# Myosin IB (MYO1B), Equus caballus [A0A3Q2LKU9]

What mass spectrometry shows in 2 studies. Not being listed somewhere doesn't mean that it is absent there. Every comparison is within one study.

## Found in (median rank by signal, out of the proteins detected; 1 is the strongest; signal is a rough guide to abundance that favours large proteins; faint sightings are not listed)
myofibroblasts: rank 1100 of 3200 (1 study)
common digital extensor tendon: rank 1600 of 3800 (1 study)
deep digital flexor tendon: rank 1700 of 3900 (1 study)
superficial digital flexor tendon: rank 2000 of 4600 (1 study)